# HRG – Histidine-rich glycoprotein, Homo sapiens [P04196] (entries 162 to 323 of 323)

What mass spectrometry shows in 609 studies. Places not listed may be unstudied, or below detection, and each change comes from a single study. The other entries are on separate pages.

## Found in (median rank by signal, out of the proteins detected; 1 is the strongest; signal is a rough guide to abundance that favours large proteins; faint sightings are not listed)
- tubulointerstitium — no. 730 of 1300 (1 study)
- exocrine pancreas parenchyma — no. 1000 of 2500 (1 study)
- vertebra bone marrow — no. 1600 of 5400 (1 study)
- upper respiratory tract swabs (Homo sapiens with Severe acute respiratory syndrome coronavirus 2) — no. 740 of 1200 (1 study)
- myocardium — no. 1100 of 2800 (1 study)
- skeletal muscle fibers — no. 980 of 2000 (3 studies, 940 to 1000)
- skeletal muscle — no. 1100 of 2400 (11 studies, middle half 930 to 1300)
- hepatocytes — no. 1400 of 3800 (6 studies, 1100 to 1900)
- adrenal medulla — no. 1100 of 2400 (1 study)
- endometrium — no. 1400 of 4000 (1 study)
- placenta — no. 1000 of 2000 (2 studies, 1000 to 1100)
- placental villi — no. 1300 of 3200 (1 study)
- placental villi (Homo sapiens with Zika virus) — no. 1400 of 3200 (1 study)
- lung alveoli — no. 990 of 1700 (1 study)
- fibroblastic foci — no. 1100 of 2000 (2 studies, 700 to 1500)
- colon organoids — no. 2100 of 7500 (1 study)
- intestine — no. 1200 of 2400 (2 studies, 700 to 1700)
- primary hepatocytes — no. 1800 of 5400 (2 studies, 1800 to 1900)
- ileum — no. 1500 of 3500 (1 study)
- substantia nigra — no. 1900 of 5200 (1 study)
- high-grade glioma — no. 1500 of 3500 (2 studies, 1100 to 1900)
- gingiva — no. 990 of 1400 (1 study)
- gastric tumor stroma — no. 1000 of 1500 (1 study)
- pancreatic tumor epithelium — no. 1500 of 3200 (1 study)
- synovial fibroblasts — no. 1300 of 2200 (1 study)
- macrophages — no. 1700 of 3900 (1 study)
- kidney cortex — no. 1900 of 4600 (2 studies, 1500 to 2300)
- kidney tubules — no. 1900 of 5000 (1 study)
- cortical organoids — no. 2000 of 4900 (1 study)
- blood neutrophils — no. 1800 of 3600 (2 studies, 680 to 2800)
- pheochromocytoma cells — no. 1800 of 3600 (1 study)
- infected red blood cells (Plasmodium falciparum with Homo sapiens) — no. 1300 of 1900 (1 study)
- testis — no. 1400 of 2000 (1 study)
- neutrophils — no. 2200 of 5000 (1 study)
- pelvis bone marrow — no. 2300 of 5500 (1 study)
- peripheral blood mononuclear cells — no. 2500 of 6300 (3 studies, 1800 to 4000)
- retina — no. 2100 of 4100 (2 studies, 1200 to 2900)
- 3D bone model — no. 2000 of 3300 (1 study)
- iris — no. 1800 of 2800 (1 study)
- pancreas — no. 2700 of 6200 (3 studies, 2700 to 4200)
- bone marrow plasma cells — no. 2200 of 3900 (1 study)
- soleus muscle — no. 2500 of 4700 (2 studies, 940 to 4000)
- Burkitt lymphoma tumor — no. 2500 of 4900 (1 study)
- HUVEC — no. 3300 of 6800 (2 studies, 860 to 5800)
- tumor — no. 3300 of 6200 (1 study)
- colorectal adenoma — no. 3100 of 5200 (2 studies, 2800 to 3300)
- cerebral cortex — no. 3500 of 6200 (2 studies, 2900 to 4000)
- naive T cells — no. 3600 of 5400 (1 study)
- white matter — no. 4800 of 6900 (1 study)

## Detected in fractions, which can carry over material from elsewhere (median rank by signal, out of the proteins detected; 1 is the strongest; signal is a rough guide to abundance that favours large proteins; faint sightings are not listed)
- blood plasma, bead-enriched proteins — no. 10 of 240 (1 study)
- pericardial fluid, depleted of abundant proteins — no. 15 of 380 (1 study)
- blood serum, pH 7 aqueous phase fraction — no. 15 of 170 (1 study)
- aqueous humor, depleted of abundant proteins — no. 27 of 530 (1 study)
- amniotic fluid, depleted of abundant proteins (Homo sapiens with Human cytomegalovirus) — no. 41 of 960 (1 study)
- synovial fluid, depleted of abundant proteins — no. 25 of 350 (1 study)
- blood plasma, depleted of abundant proteins — no. 36 of 480 (40 studies, middle half 29 to 44)
- blood serum, depleted of abundant proteins — no. 35 of 440 (19 studies, middle half 28 to 50)
- cerebrospinal fluid, bead-enriched fraction — no. 52 of 880 (1 study)
- blood serum, extracellular vesicles (Homo sapiens with Mycobacterium tuberculosis) — no. 39 of 390 (1 study)
- blood plasma, depleted of abundant proteins (Homo sapiens with Salmonella enterica) — no. 39 of 350 (1 study)
- blood plasma, perchloric acid-soluble fraction — no. 54 of 660 (1 study)
- vitreous humor, depleted of abundant proteins — no. 32 of 210 (1 study)
- leukocyte- and platelet-rich fibrin, culture medium — no. 67 of 900 (1 study)
- ascites, depleted of abundant proteins — no. 48 of 420 (1 study)
- blood serum, pH 11 aqueous phase fraction — no. 37 of 180 (1 study)
- cerebrospinal fluid, depleted of abundant proteins — no. 76 of 730 (4 studies, 61 to 90)
- blood plasma, extracellular vesicles (Homo sapiens with Leishmania infantum) — no. 51 of 300 (1 study)
- blood serum, extracellular vesicles — no. 74 of 580 (2 studies, 34 to 110)
- cerebrospinal fluid, extracellular vesicles — no. 80 of 680 (2 studies, 18 to 140)
- ascites, extracellular vesicles — no. 130 of 1600 (2 studies, 120 to 140)
- ascites, soluble fraction — no. 64 of 380 (1 study)
- liver, microsomes — no. 210 of 3800 (1 study)
- platelets, secretome — no. 170 of 1900 (1 study)
- bronchoalveolar lavage fluid, depleted of abundant proteins — no. 170 of 1700 (1 study)
- blood plasma, extracellular vesicles — no. 120 of 810 (13 studies, middle half 83 to 140)
- lung, insoluble fraction — no. 180 of 1400 (1 study)
- hemodialysis filter membrane eluate, eluate — no. 160 of 1000 (1 study)
- kidney machine perfusate, depleted of abundant proteins — no. 130 of 600 (1 study)
- aortic valve, core matrisome extract — no. 150 of 740 (1 study)
- bone marrow, extracellular vesicles — no. 170 of 950 (1 study)
- skin, soluble ECM extract — no. 150 of 700 (1 study)
- salivary pellicle, 3-min pellicle — no. 130 of 440 (1 study)
- liver, low-speed pellet — no. 380 of 3600 (1 study)
- atherosclerotic plaque, culture medium — no. 140 of 470 (1 study)
- aorta, anion exchange early peak — no. 230 of 1200 (1 study)
- urine, extracellular vesicles — no. 190 of 770 (4 studies, 130 to 380)
- skin, cellular extract — no. 280 of 1500 (1 study)
- circulating angiogenic cells, culture medium — no. 250 of 1100 (1 study)
- aorta, whole extract — no. 280 of 1200 (1 study)
- iPSC-derived cardiomyocytes, culture medium — no. 330 of 1500 (1 study)
- carotid atherosclerotic plaque, extracellular vesicles — no. 280 of 1100 (1 study)
- aorta, heparin cation exchange peak — no. 380 of 1900 (1 study)
- BJAB cells, cell surface — no. 280 of 940 (1 study)
- glomerulus, extracellular matrix-enriched fraction — no. 310 of 1100 (1 study)
- appendix, lysosome-enriched fraction — no. 440 of 2100 (1 study)
- aorta, anion exchange late peak — no. 350 of 1200 (1 study)
- iPSC-derived motor neurons, synaptosomes — no. 620 of 3300 (1 study)
- HUVEC, extracellular matrix deposit — no. 490 of 1700 (1 study)
- mesenchymal stromal cells, extracellular vesicles — no. 550 of 2200 (1 study)
- lung, soluble fraction — no. 600 of 2300 (1 study)
- colorectal cancer organoids, culture medium — no. 1100 of 3700 (1 study)

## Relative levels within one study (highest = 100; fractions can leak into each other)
- skull 100, vertebra 73, pelvis 49
- white adipose tissue 100, stromal vascular fraction 30, adipocytes 29
- fractions of blood plasma: depleted of abundant proteins 100, whole 35, extracellular vesicles 28
- fractions of aorta: anion exchange early peak 100, whole extract 51, anion exchange late peak 35
- fractions of aorta: heparin cation exchange peak 100, whole extract 88, anion exchange late peak 11

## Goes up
- ITM2B knockdown vs control, in migrasomes purified from human 786-O renal carcinoma cells: 1.7-fold (n=3)
- term vs second trimester gestation, in extracellular vesicles isolated from human amniotic fluid: 3.1-fold (n=6)
- MIS-C fully recovered vs MIS-C acute stage, in blood plasma of children: 1.7-fold (n=8)
- 4 months after COVID-19 vs acute phase, in serum from human adults depleted of abundant proteins: 2.1-fold (n=16)
- 3 months postpartum vs third trimester of pregnancy, in serum from mothers in a mother-infant cohort: 1.9-fold (n=22)
- normal human serum vs heat-inactivated human serum, in purified Chlamydia trachomatis L2 elementary bodies after incubation with human serum: 2.7-fold (n=3)
- cerebral amyloid angiopathy vs non-demented controls (Braak 0-3), in frontal cortex tissue homogenates from human donors: 1.5-fold (n=5)
- non-peripartum cardiomyopathy vs healthy donors, in left ventricular myocardium of adult women: 1.8-fold (n=4)
- 10 mM FAC with copper vs untreated, in human Huh7 hepatoma cells: 1.5-fold (n=4)
- aneurysm tissue without thrombus vs control aorta, in infrarenal abdominal aorta tissue from human adults: 2.5-fold (n=5)
- acinar cell carcinoma vs normal, in formalin-fixed paraffin-embedded pancreas tissue from people: 3.2-fold (n=9)
- pancreatoblastoma vs normal, in formalin-fixed paraffin-embedded pancreas tissue from people: 2.7-fold (n=9)
- pancreatic ductal adenocarcinoma vs normal, in formalin-fixed paraffin-embedded pancreas tissue from people: 5.4-fold (n=9)
- HFrEF with right ventricular dysfunction vs non-failing donor hearts, in right ventricular myocardium of human hearts: 1.8-fold (n=10)
- late-onset Alzheimer's disease vs age-matched cognitively unimpaired older controls, in post-mortem middle temporal lobe grey matter from human donors: 1.5-fold (n=31)
- CKD stage 5 vs healthy controls, in urine of adult people: 60-fold (n=6)
- CKD stage 5 vs CKD stage 1, in urine of adult people: 50-fold (n=9)
- recipients 4 weeks after transplantation vs donors before transplantation, in urine of people in living kidney transplantation: 6.7-fold (n=23)
- reconditioning with whole blood vs decellularized, in tissue-engineered human veins: 3.5-fold (n=15)

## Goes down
- adrenocortical tumour vs normal adrenal tissue, in adrenal gland tissue from children: 1.9-fold (n=32)
- biliary atresia vs healthy controls, in blood plasma of infants: 1.7-fold (n=9)
- preterm vs term birth, on day 1 of life, in circulating extracellular vesicles from blood plasma of preterm neonates vs circulating extracellular vesicles from blood plasma of term neonates: 2-fold (n=5)
- third trimester vs first trimester, unassisted conception, in blood plasma of women with a live birth after infertility: 3.7-fold (n=4)
- COVID-19 patients vs healthy controls, in high-abundance-protein-depleted serum from adult humans: 1.7-fold (n=7)
- sepsis vs healthy, in serum from children, depleted of the 12 most abundant proteins: 2.3-fold (n=8)
- activated TB vs controls, in serum extracellular vesicles from healthy adult volunteers in a TB risk study: 1.5-fold (n=16)
- tuberculosis at diagnosis vs controls, in extracellular vesicles isolated from human serum: 1.5-fold (n=16)
- ARDS vs healthy controls, in serum from human adults: 3.7-fold (n=5)
- ventilator-associated pneumonia vs healthy controls, in serum from human adults: 1.7-fold (n=4)
- complicated lesion vs atheromatous plaque, in human carotid artery tissue: quantified only in Atheroma (n=5)
- normotensive pregnancy vs non-pregnant, in cerebrospinal fluid of adult women: 3.2-fold (n=29)
- leakage vs no leakage on postoperative day 4, in postoperative abdominal drain fluid of patients after gastrointestinal surgery, postoperative day 4: 2-fold (n=8)
- neoplastic parenchyma vs histologically healthy acinar parenchyma, in microdissected parenchymal regions of pancreas from pancreatic ductal adenocarcinoma patients: 7.4-fold (n=9)
- lymphocyte-rich hepatocellular carcinoma vs adjacent normal tissue, in formalin-fixed paraffin-embedded liver tissue from patients with hepatocellular carcinoma: 1.5-fold (n=13)
- severe alcohol-related hepatitis vs healthy liver, in RIPA-soluble protein fraction of human liver tissue: 3.9-fold (n=11)
- severe alcohol-related hepatitis vs healthy liver, in RIPA-insoluble protein fraction of human liver tissue: 3.7-fold (n=11)
- severe alcohol-related hepatitis vs alcohol-related cirrhosis, in RIPA-insoluble protein fraction of human liver tissue: 2.7-fold (n=11)
- psoriatic lesional skin vs healthy skin, in skin biopsies of human volunteers and psoriasis patients: 2.4-fold (n=5)

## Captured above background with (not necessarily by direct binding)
- SETD1A IP vs IgG control IP, in endogenous immunoprecipitations from human HEK293T cells: quantified only in SETD1A IP (n=3)
- anti-GFP vs anti-IgG pull-down, cells expressing mRFP-Q74 and GFP-SPP, in immunoprecipitates from human HEK293T cells: quantified only in anti-GFP, Q74+SPP (n=3)
- anti-ER pull-down vs rabbit IgG, both DMSO-treated, in RIME pull-downs from human MCF7 cells: quantified only in ER DMSO (n=4)
- anti-TBC1D4 pull-down (basal) vs control IgG, in anti-TBC1D4 immunoprecipitates from human skeletal muscle: quantified only in Basal (n=4)

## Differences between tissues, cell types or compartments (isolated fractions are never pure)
- anion exchange early peak vs protein extract, in guanidine-HCl extracts of thoracic aortic aneurysm tissue from patients: 1.9-fold higher (n=3)
- anion exchange late peak vs early peak, in guanidine-HCl extracts of thoracic aortic aneurysm tissue from patients: 2.8-fold lower (n=3)
- anion exchange late peak vs protein extract, in guanidine-HCl extracts of thoracic aortic aneurysm tissue from patients: 5.7-fold lower (n=4)
- EV-rich SEC fraction vs bulk protein SEC fraction, in Homo sapiens ascites: 3.1-fold lower (n=12)
- IgA1 immune complex fraction vs monomeric IgA1 fraction, in Homo sapiens blood serum: 11-fold higher (n=11)
- density fraction 8 vs fraction 1, in extracellular vesicles isolated by density gradient from postmortem brain tissue of individuals with Alzheimer's disease: 6.1-fold lower (n=5)
- membrane/organelle fraction vs cytosol, resting cells, in Homo sapiens CD4+ T cells: 1.6-fold lower (n=3)
- fibroblastic foci vs IPF alveoli, in laser-capture microdissected formalin-fixed lung tissue from humans: 2.2-fold higher (n=12)
- liver sinusoidal endothelial cells vs hepatocytes, in Homo sapiens: quantified only in Hepatocytes (n=3)
- stroma vs tumor epithelium, in Homo sapiens: 7.1-fold higher (n=15)
- red blood cells vs dermal interstitial fluid, in Homo sapiens: 370-fold lower (n=5)
- skull vs pelvis, in Homo sapiens: 2-fold higher (n=15)
- subacromial bursa vs supraspinatus tendon, in Homo sapiens: 3.8-fold lower (n=7)
- whole adipose tissue vs stromal vascular fraction, in Homo sapiens: 3.6-fold higher (n=7)